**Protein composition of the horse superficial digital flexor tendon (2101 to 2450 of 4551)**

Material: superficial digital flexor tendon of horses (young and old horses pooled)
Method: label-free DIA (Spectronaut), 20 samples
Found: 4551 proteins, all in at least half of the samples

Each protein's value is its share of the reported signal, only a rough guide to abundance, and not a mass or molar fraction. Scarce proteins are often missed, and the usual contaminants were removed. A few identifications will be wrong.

Parvin beta (PARVB): 22 ppm; Proteasome subunit beta (PSMB9): 22 ppm; Protein BUD31 homolog (BUD31): 21 ppm; von Willebrand factor A domain containing 5A (VWA5A): 21 ppm; Syntrophin beta 1 (SNTB1): 21 ppm; BolA family member 1 (BOLA1): 21 ppm; NECAP endocytosis associated 2 (NECAP2): 21 ppm; 40S ribosomal protein S24 (RPS24): 21 ppm.
ADP-ribosylation factor-like protein 2-binding protein (ARL2BP): 21 ppm; Sepiapterin reductase (SPR): 21 ppm; SPT4 homolog, DSIF elongation factor subunit (SUPT4H1): 21 ppm; Multivesicular body subunit 12A (MVB12A): 21 ppm; Synthesis of cytochrome C oxidase 1 (SCO1): 21 ppm; Mannose-6-phosphate isomerase (MPI): 21 ppm; isoleucine--tRNA ligase (IARS1): 21 ppm; Geranylgeranyl transferase type-1 subunit beta (PGGT1B): 21 ppm.
1-phosphatidylinositol 4,5-bisphosphate phosphodiesterase (PLCB3): 21 ppm; O-GlcNAcase (OGA): 21 ppm; 2-methoxy-6-polyprenyl-1,4-benzoquinol methylase, mitochondrial (COQ5): 21 ppm; 2-iminobutanoate/2-iminopropanoate deaminase (LOC100147364): 21 ppm; Vitamin K-dependent gamma-carboxylase (GGCX): 21 ppm; Serine/threonine kinase 38 (STK38): 21 ppm; HIV-1 Tat specific factor 1 (HTATSF1): 21 ppm; L-aminoadipate-semialdehyde dehydrogenase-phosphopantetheinyl transferase (AASDHPPT): 21 ppm.
Chromobox 5 (CBX5): 21 ppm; hydroxymethylbilane synthase (HMBS): 21 ppm; Follistatin-related protein 1 (FSTL1): 21 ppm; Mediator of DNA damage checkpoint protein 1 (MDC1): 21 ppm; PPFIA binding protein 2 (PPFIBP2): 21 ppm; Ras-related protein Rab-13 (RAB13): 21 ppm; WAS/WASL interacting protein family member 1 (WIPF1): 21 ppm; Hydroxymethylglutaryl-CoA lyase, mitochondrial (HMGCL): 21 ppm.
NAD-dependent protein deacylase sirtuin-5, mitochondrial (SIRT5): 21 ppm; Coronin (CORO1A): 21 ppm; Endophilin-B1 (SH3GLB1): 21 ppm; Supervillin (SVIL): 21 ppm; Mono-ADP ribosylhydrolase 1 (MACROD1): 21 ppm; Low affinity immunoglobulin gamma Fc region receptor III-A (LOC100051526): 21 ppm; Exportin-2 (CSE1L): 21 ppm; Proline rich coiled-coil 1 (PRRC1): 21 ppm.
NADH dehydrogenase [ubiquinone] 1 alpha subcomplex subunit 6 (NDUFA6): 21 ppm; Acyl-CoA thioesterase 9 (ACOT9): 21 ppm; Lactotransferrin (LTF): 21 ppm; Transmembrane 9 superfamily member (TM9SF3): 21 ppm; Protein transport protein SEC23 (SEC23A): 21 ppm; GCS light chain (GCLM): 21 ppm; RAB11 family interacting protein 5 (RAB11FIP5): 21 ppm; RNA binding motif protein 14 (RBM14): 21 ppm.
Unconventional myosin-VI (MYO6): 21 ppm; Target of myb1 like 2 membrane trafficking protein (TOM1L2): 21 ppm; Guanidinoacetate N-methyltransferase (GAMT): 21 ppm; Metalloproteinase inhibitor 1 (TIMP1): 21 ppm; Complement C8 alpha chain (C8A): 21 ppm; Cytochrome c oxidase subunit NDUFA4 (NDUFA4): 21 ppm; Dihydrofolate reductase (DHFR): 21 ppm; Peptidylglycine alpha-amidating monooxygenase (PAM): 21 ppm.
Kinesin light chain (KLC4): 21 ppm; Metabolism of cobalamin associated B (MMAB): 21 ppm; Chromosome 11 open reading frame 68 (C11orf68): 21 ppm; F-box protein 7 (FBXO7): 21 ppm; Coatomer subunit gamma (COPG2): 21 ppm; Serine/threonine-protein phosphatase 2A 56 kDa regulatory subunit (PPP2R5A): 21 ppm; complement subcomponent C1r (C1R): 21 ppm; Rho-associated protein kinase (ROCK1): 21 ppm.
11-beta-hydroxysteroid dehydrogenase 1 (HSD11B1): 21 ppm; Folate hydrolase 1 (FOLH1): 21 ppm; Regulatory solute carrier protein family 1 member 1 (DDI2): 21 ppm; Aminopeptidase (ENPEP): 21 ppm; Erbb2 interacting protein (ERBIN): 21 ppm; Carbonyl reductase (NADPH) (LOC100061787): 21 ppm; Histone deacetylase complex subunit SAP18 (SAP18): 21 ppm; Sorting nexin 27 (SNX27): 21 ppm.
Regulator of microtubule dynamics protein 3 (RMDN3): 20 ppm; ADP ribosylation factor interacting protein 1 (ARFIP1): 20 ppm; dynamin GTPase (DNM1): 20 ppm; Major histocompatibility complex, class II, DM beta (HLA-DMB): 20 ppm; Dihydropyrimidine dehydrogenase (DPYD): 20 ppm; Proliferating cell nuclear antigen (PCNA): 20 ppm; Matrix remodeling associated 7 (MXRA7): 20 ppm; Sorting nexin-17 (SNX17): 20 ppm.
thioredoxin-dependent peroxiredoxin (PRDX4): 20 ppm; Leucine-rich repeat flightless-interacting protein 2 (LRRFIP2): 20 ppm; Glutaredoxin-1 (GLRX): 20 ppm; short-chain acyl-CoA dehydrogenase (ACADS): 20 ppm; Rab GTPase-binding effector protein 2 (RABEP2): 20 ppm; Na(+)/H(+) exchange regulatory cofactor NHE-RF (NHERF2): 20 ppm; Nuclear factor 1 (NFIB): 20 ppm; Pleckstrin homology and FYVE domain containing 2 (PLEKHF2): 20 ppm.
Pirin (PIR): 20 ppm; Methylthioribulose-1-phosphate dehydratase (APIP): 20 ppm; Aminoacyl tRNA synthase complex-interacting multifunctional protein 2 (AIMP2): 20 ppm; GB1/RHD3-type G domain-containing protein (LOC105761007): 20 ppm; Calcium/calmodulin dependent serine protein kinase (CASK): 20 ppm; non-specific serine/threonine protein kinase (DCLK1): 20 ppm; COMM domain-containing protein 1 (COMMD1): 20 ppm; HCLS1 binding protein 3 (HS1BP3): 20 ppm.
Frataxin, mitochondrial (FXN): 20 ppm; Translocase of outer mitochondrial membrane 34 (TOMM34): 20 ppm; RNA 3'-terminal phosphate cyclase (RTCA): 20 ppm; Rho GTPase activating protein 17 (ARHGAP17): 20 ppm; choline-phosphate cytidylyltransferase (PCYT1A): 20 ppm; Caspase recruitment domain family member 19 (CARD19): 20 ppm; Dual specificity mitogen-activated protein kinase kinase 2 (MAP2K2): 20 ppm; LanC like glutathione S-transferase 2 (LANCL2): 20 ppm.
Wiskott-Aldrich syndrome protein family member (WASF2): 20 ppm; Coiled-coil-helix-coiled-coil-helix domain containing 2 (CHCHD2): 20 ppm; Telomerase RNA component interacting RNase (TRIR): 20 ppm; AP complex subunit sigma (AP1S2): 20 ppm; Mitogen-activated protein kinase kinase kinase 20 (MAP3K20): 20 ppm; Charged multivesicular body protein 2B (CHMP2B): 20 ppm; medium-chain acyl-CoA ligase (ACSM3): 20 ppm; Dynactin subunit 6 (DCTN6): 20 ppm.
Multifunctional fusion protein (ALDH4A1): 20 ppm; peptidyl-tRNA hydrolase (PTRH2): 20 ppm; Chromosome X open reading frame 38 (CXorf38): 20 ppm; Glucosylceramidase (GBA1): 20 ppm; 3-dehydrosphinganine reductase (KDSR): 20 ppm; Allograft inflammatory factor 1 (AIF1): 20 ppm; Farnesyl pyrophosphate synthase (FDPS): 20 ppm; Aspartoacylase (ASPA): 20 ppm.
Nicotinamide nucleotide adenylyltransferase 1 (NMNAT1): 20 ppm; DnaJ heat shock protein family (Hsp40) member C11 (DNAJC11): 20 ppm; Mitochondrial import inner membrane translocase subunit (TIMM10): 20 ppm; NADH dehydrogenase [ubiquinone] iron-sulfur protein 7, mitochondrial (NDUFS7): 20 ppm; Cystatin E/M (CST6): 20 ppm; Striatin 3 (STRN3): 20 ppm; CDGSH iron-sulfur domain-containing protein 2 (CISD2): 20 ppm; Transmembrane 9 superfamily member (TM9SF2): 20 ppm.
NAD-dependent protein deacetylase (SIRT2): 20 ppm; Elastin microfibril interfacer 2 (EMILIN2): 20 ppm; Parathymosin (PTMS): 20 ppm; WASP like actin nucleation promoting factor (WASL): 20 ppm; Pleckstrin homology and FYVE domain containing 1 (PLEKHF1): 20 ppm; Podocalyxin (PODXL): 20 ppm; Paxillin (PXN): 20 ppm; Mitochondrial import inner membrane translocase subunit TIM50 (TIMM50): 20 ppm.
Coagulation factor X (F10): 20 ppm; Formin like 3 (FMNL3): 20 ppm; Astrocytic phosphoprotein PEA-15 (PEA15): 20 ppm; leucine--tRNA ligase (LARS1): 20 ppm; Solute carrier family 3 member 2 (SLC3A2): 20 ppm; Transmembrane protein 87A (TMEM87A): 20 ppm; Proteasome subunit beta (PSMB4): 20 ppm; Ubiquitin carboxyl-terminal hydrolase 7 (USP7): 20 ppm.
NAD(P)(+)--arginine ADP-ribosyltransferase (ART4): 20 ppm; Erlin (ERLIN1): 20 ppm; Epsin 2 (EPN2): 20 ppm; LSM12 homolog (LSM12): 20 ppm; Exocyst complex component 3 (EXOC3): 20 ppm; Sialic acid acetylesterase (SIAE): 20 ppm; Lactamase beta (LACTB): 20 ppm; Receptor interacting serine/threonine kinase 1 (RIPK1): 20 ppm.
Rho GTPase activating protein 10 (ARHGAP10): 20 ppm; carbonyl reductase (NADPH) (LOC100061454): 20 ppm; EMAP like 4 (EML4): 20 ppm; Cysteine--tRNA ligase, cytoplasmic (CARS1): 20 ppm; StAR related lipid transfer domain containing 10 (STARD10): 20 ppm; MYB binding protein 1a (MYBBP1A): 20 ppm; Solute carrier family 23 member 1 (LOC100067445): 19 ppm; N-alpha-acetyltransferase 50 (NAA50): 19 ppm.
Tetraspanin (TSPAN6): 19 ppm; isopentenyl-diphosphate Delta-isomerase (IDI1): 19 ppm; GDP-fucose protein O-fucosyltransferase 1 (POFUT1): 19 ppm; TNF alpha induced protein 8 like 3 (TNFAIP8L3): 19 ppm; Sarcospan (SSPN): 19 ppm; FSHD region 1 (FRG1): 19 ppm; AP-1 complex subunit gamma (AP1G1): 19 ppm; Heteroous nuclear ribonucleoprotein U like 1 (HNRNPUL1): 19 ppm.
WD repeat domain 13 (WDR13): 19 ppm; Nck-associated protein 1 (NCKAP1): 19 ppm; Metal cation symporter ZIP14 (SLC39A14): 19 ppm; Indolethylamine N-methyltransferase (INMT): 19 ppm; LIM and calponin homology domains 1 (LIMCH1): 19 ppm; UDP-N-acetylglucosamine pyrophosphorylase 1 (UAP1): 19 ppm; V-type proton ATPase subunit a (ATP6V0A1): 19 ppm; Actin related protein 3B (ACTR3B): 19 ppm.
protein-tyrosine-phosphatase (PTPN1): 19 ppm; Vacuolar-sorting protein SNF8 (SNF8): 19 ppm; Dyskerin pseudouridine synthase 1 (DKC1): 19 ppm; Methylmalonyl-CoA mutase, mitochondrial (MMUT): 19 ppm; dCMP deaminase (DCTD): 19 ppm; Ubiquitin-like modifier-activating enzyme 5 (UBA5): 19 ppm; BLOC-1-related complex subunit 5 (BORCS5): 19 ppm; Mitogen-activated protein kinase (MAPK1): 19 ppm.
GA binding protein transcription factor subunit alpha (GABPA): 19 ppm; ADAM metallopeptidase domain 17 (ADAM17): 19 ppm; Charged multivesicular body protein 4A (CHMP4A): 19 ppm; peptidylprolyl isomerase (LOC100054282): 19 ppm; Myelin protein zero like 1 (MPZL1): 19 ppm; Protein YIPF (YIPF5): 19 ppm; trans-L-3-hydroxyproline dehydratase (L3HYPDH): 19 ppm; SEC23 interacting protein (SEC23IP): 19 ppm.
Pleckstrin homology domain containing A5 (PLEKHA5): 19 ppm; C1q and TNF related 3 (C1QTNF3): 19 ppm; Citrate transport protein (LOC100053137): 19 ppm; Importin 5 (IPO5): 19 ppm; Ragulator complex protein LAMTOR1 (LAMTOR1): 19 ppm; Translation machinery-associated protein 7 (TMA7): 19 ppm; PAT complex subunit CCDC47 (CCDC47): 19 ppm; ADP-ribosylation factor GTPase-activating protein 3 (ARFGAP3): 19 ppm.
Protein canopy homolog 3 (CNPY3): 19 ppm; FERM, ARHGEF and pleckstrin domain-containing protein 1 (FARP1): 19 ppm; Leucine rich repeat containing 17 (LRRC17): 19 ppm; U6 small nuclear RNA (adenine-(43)-N(6))-methyltransferase (METTL16): 19 ppm; Centrin 2 (CETN2): 19 ppm; Oxidoreductase HTATIP2 (HTATIP2): 19 ppm; WD repeat domain 82 (WDR82): 19 ppm; Enoyl reductase (ER) domain-containing protein (LOC111772842): 19 ppm.
Golgi-resident adenosine 3',5'-bisphosphate 3'-phosphatase (BPNT2): 19 ppm; EMAP like 2 (EML2): 19 ppm; Isocitrate dehydrogenase (IDH3B): 19 ppm; Iron-sulfur cluster assembly factor IBA57 (IBA57): 19 ppm; MAGE family member D2 (MAGED2): 19 ppm; GrpE protein homolog 1, mitochondrial (GRPEL1): 19 ppm; Cytochrome P450 family 20 subfamily A member 1 (CYP20A1): 19 ppm; Biogenesis of lysosome-related organelles complex 1 subunit 1 (BLOC1S1): 19 ppm.
RAN binding protein 3 (RANBP3): 19 ppm; Sorting nexin 7 (SNX7): 19 ppm; SEH1 like nucleoporin (SEH1L): 18 ppm; CLN5 intracellular trafficking protein (CLN5): 18 ppm; Catenin beta-1 (CTNNB1): 18 ppm; Stromal interaction molecule 1 (STIM1): 18 ppm; Glycylpeptide N-tetradecanoyltransferase (NMT1): 18 ppm; Major histocompatibility complex, class II, DM alpha (HLA-DMA): 18 ppm.
Nuclear factor 1 (NFIX): 18 ppm; ISG15 ubiquitin like modifier (ISG15): 18 ppm; CUGBP Elav-like family member 2 (CELF2): 18 ppm; Succinate dehydrogenase [ubiquinone] cytochrome b small subunit (SDHD): 18 ppm; palmitoyl-protein hydrolase (LYPLA2): 18 ppm; Ankyrin repeat and FYVE domain containing 1 (ANKFY1): 18 ppm; Netrin 4 (NTN4): 18 ppm; Glucosamine 6-phosphate N-acetyltransferase (GNPNAT1): 18 ppm.
Calcium load-activated calcium channel (TMCO1): 18 ppm; Poly(A) binding protein nuclear 1 (PABPN1): 18 ppm; Sm protein F (SNRPF): 18 ppm; EPM2A interacting protein 1 (EPM2AIP1): 18 ppm; ER membrane protein complex subunit 2 (EMC2): 18 ppm; Glyoxylate and hydroxypyruvate reductase (GRHPR): 18 ppm; Epsilon-sarcoglycan (SGCE): 18 ppm; Eukaryotic translation initiation factor 3 subunit H (EIF3H): 18 ppm.
NADH dehydrogenase [ubiquinone] 1 beta subcomplex subunit 4 (NDUFB4): 18 ppm; catechol O-methyltransferase (COMT): 18 ppm; RAB12, member RAS onco family (RAB12): 18 ppm; AP-3 complex subunit mu-1 (AP3M1): 18 ppm; Cytochrome c oxidase subunit 7A2, mitochondrial (COX7A2): 18 ppm; Myosin IE (MYO1E): 18 ppm; Smoothelin (SMTN): 18 ppm; Serine/threonine-protein phosphatase (PPP2CB): 18 ppm.
Kynurenine aminotransferase 1 (KYAT1): 18 ppm; Uncharacterized protein (LOC100630020): 18 ppm; Interleukin 6 cytokine family signal transducer (IL6ST): 18 ppm; Spindlin 1 (SPIN1): 18 ppm; Complement C1s (C1S): 18 ppm; Transducin beta like 2 (TBL2): 18 ppm; Pentraxin family member (CRP): 18 ppm; cAMP-dependent protein kinase type II-alpha regulatory subunit (PRKAR2A): 18 ppm.
Importin subunit alpha (KPNA3): 18 ppm; Glutathione peroxidase (GPX8): 18 ppm; Purkinje cell protein 4 like 1 (PCP4L1): 18 ppm; VPS37C subunit of ESCRT-I (VPS37C): 18 ppm; Motile sperm domain containing 2 (MOSPD2): 18 ppm; SPARC (SPARC): 18 ppm; Raftlin, lipid raft linker 1 (RFTN1): 18 ppm; Armadillo repeat-containing protein 1 (ARMC1): 18 ppm.
Histone-arginine methyltransferase CARM1 (CARM1): 18 ppm; Small ArfGAP 1 (SMAP1): 18 ppm; Putative hydroxypyruvate isomerase (HYI): 18 ppm; DnaJ heat shock protein family (Hsp40) member A3 (DNAJA3): 18 ppm; ATP binding cassette subfamily E member 1 (ABCE1): 18 ppm; Carcinoembryonic antigen-related cell adhesion molecule 1 isoform 4L (LOC100065387): 18 ppm; GDP-mannose 4,6-dehydratase (GMDS): 18 ppm; Importin 7 (IPO7): 18 ppm.
Dystrobrevin (DTNB): 18 ppm; RNA binding protein fox-1 homolog 2 (RBFOX2): 18 ppm; Calcium/calmodulin dependent protein kinase ID (CAMK1D): 18 ppm; Aminopeptidase like 1 (NPEPL1): 18 ppm; peptide-methionine (S)-S-oxide reductase (MSRA): 18 ppm; ATP binding cassette subfamily A member 9 (ABCA9): 18 ppm; Thiamine-triphosphatase (THTPA): 18 ppm; Sortilin related VPS10 domain containing receptor 2 (SORCS2): 17 ppm.
non-specific serine/threonine protein kinase (NEK9): 17 ppm; Regucalcin (RGN): 17 ppm; Sperm associated antigen 9 (SPAG9): 17 ppm; Nucleoporin 37 (NUP37): 17 ppm; High mobility group box 3 (HMGB3): 17 ppm; Epidermal growth factor receptor pathway substrate 15 like 1 (EPS15L1): 17 ppm; Guanosine-3',5'-bis(diphosphate) 3'-pyrophosphohydrolase MESH1 (HDDC3): 17 ppm; Ketimine reductase mu-crystallin (CRYM): 17 ppm.
Pleckstrin homology like domain family B member 1 (PHLDB1): 17 ppm; Proline rich coiled-coil 2C (PRRC2C): 17 ppm; Acyl-CoA dehydrogenase family member 9 (ACAD9): 17 ppm; glutamine--fructose-6-phosphate transaminase (isomerizing) (GFPT1): 17 ppm; Ankyrin 1 (ANK1): 17 ppm; Alpha-methylacyl-CoA racemase (AMACR): 17 ppm; RNA helicase (DDX23): 17 ppm; CD2 cytoplasmic tail binding protein 2 (CD2BP2): 17 ppm.
NADP-dependent oxidoreductase domain-containing protein (LOC100070509): 17 ppm; Signal transducer and activator of transcription (STAT1): 17 ppm; ADAMTS like 5 (ADAMTSL5): 17 ppm; D-3-phosphoglycerate dehydrogenase (PHGDH): 17 ppm; TBC1 domain family member 9B (TBC1D9B): 17 ppm; Phenylalanine--tRNA ligase alpha subunit (FARSA): 17 ppm; Nucleoredoxin (NXN): 17 ppm; Ankyrin 2 (ANK2): 17 ppm.
Uncharacterized protein (C2H1orf50): 17 ppm; Outer mitochondrial transmembrane helix translocase (ATAD1): 17 ppm; THUMP domain containing 3 (THUMPD3): 17 ppm; Signal peptidase complex subunit 1 (A0A9L0R9B2): 17 ppm; CD74 molecule (CD74): 17 ppm; Ig-like domain-containing protein (LOC100054397): 17 ppm; Golgin subfamily A member 7 (GOLGA7): 17 ppm; Cell division cycle and apoptosis regulator 1 (CCAR1): 17 ppm.
Deoxyribonuclease-2-alpha (DNASE2): 17 ppm; Optineurin (OPTN): 17 ppm; Protein kish-A (TMEM167A): 17 ppm; Protein tyrosine phosphatase non-receptor type 23 (PTPN23): 17 ppm; Sushi domain containing 5 (SUSD5): 17 ppm; Uncharacterized protein (LOC100068317): 17 ppm; glutamine--tRNA ligase (QARS1): 17 ppm; Golgi integral membrane protein 4 (GOLIM4): 17 ppm.
SRP receptor subunit alpha (SRPRA): 17 ppm; CD276 molecule (CD276): 17 ppm; Gephyrin (GPHN): 17 ppm; NADH dehydrogenase [ubiquinone] 1 beta subcomplex subunit 7 (NDUFB7): 17 ppm; Pro-interleukin-16 (IL16): 17 ppm; MICOS complex subunit (APOOL): 17 ppm; Transformer 2 alpha homolog (TRA2A): 17 ppm; CCCTC-binding factor (CTCF): 17 ppm.
arylamine N-acetyltransferase (LOC100049837): 17 ppm; Tyrosine-protein phosphatase non-receptor type (PTPN11): 17 ppm; ubiquitinyl hydrolase 1 (OTUD6B): 17 ppm; Glutamate--cysteine ligase (GCLC): 17 ppm; Copine 8 (CPNE8): 17 ppm; Deoxyhypusine hydroxylase (DOHH): 17 ppm; Malignant T-cell-amplified sequence (MCTS1): 17 ppm; D-aminoacyl-tRNA deacylase (DTD1): 17 ppm.
Stomatin like 2 (STOML2): 17 ppm; Golgi reassembly stacking protein 1 (GORASP1): 17 ppm; Family with sequence similarity 98 member B (FAM98B): 17 ppm; DNA helicase (CHD4): 17 ppm; Interferon induced protein with tetratricopeptide repeats 5 (IFIT5): 17 ppm; Translocation protein SEC62 (SEC62): 17 ppm; Phosphoserine phosphatase (PSPH): 17 ppm; Splicing factor 45 (RBM17): 17 ppm.
Signal transducing adaptor molecule (STAM): 17 ppm; TSC22 domain family member 2 (TSC22D2): 17 ppm; Peptidoglycan recognition protein 2 (A0A3Q2HAH3): 17 ppm; TAR DNA-binding protein 43 (TARDBP): 17 ppm; Propionyl-CoA carboxylase beta chain, mitochondrial (PCCB): 17 ppm; Arf-GAP with coiled-coil, ANK repeat and PH domain-containing protein (ACAP2): 17 ppm.